Library-matched metabolites in Hatch green chili (Capsicum annuum) fruit

Whole green chili of the Hatch type, grown in New Mexico, was extracted and analysed by liquid chromatography with tandem mass spectrometry. Compounds were named by matching fragment spectra to public libraries, which captures only part of the fruit's chemistry.

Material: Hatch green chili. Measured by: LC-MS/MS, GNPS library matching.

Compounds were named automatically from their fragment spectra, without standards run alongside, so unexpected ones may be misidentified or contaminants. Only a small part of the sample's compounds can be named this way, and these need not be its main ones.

* Feruloylputrescine
* Feruloyltyramine
* Phenylalanine
* Tryptophan
* Tyrosine

Feruloylputrescine and feruloyltyramine are hydroxycinnamic acid amides, a class of phenolic conjugates that accumulate in peppers and other Solanaceae.